Title: TRIM26 – Tripartite motif-containing protein 26, Sus scrofa

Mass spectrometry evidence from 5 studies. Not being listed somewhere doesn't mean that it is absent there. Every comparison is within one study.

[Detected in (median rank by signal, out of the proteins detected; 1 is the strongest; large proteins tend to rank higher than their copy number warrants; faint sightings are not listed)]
* liver  #2900 of 5600 (1 study)
* endometrium  #3000 of 5100 (1 study)
* pancreas  #4200 of 6000 (1 study)
* anterior pituitary cells  #4500 of 6400 (1 study)
* pancreatic ductal organoids  #5500 of 8300 (1 study)